== Thioredoxin (NCU09803) in Neurospora crassa [Q7SDJ8] ==

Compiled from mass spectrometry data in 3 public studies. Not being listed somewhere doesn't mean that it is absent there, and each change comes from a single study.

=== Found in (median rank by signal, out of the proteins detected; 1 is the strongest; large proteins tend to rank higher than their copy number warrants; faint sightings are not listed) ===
* conidia: #1400 of 3600 (1 study)
* cultured cells: #1500 of 3200 (2 studies, 1200 to 1900)
* mycelium: #1900 of 3600 (1 study)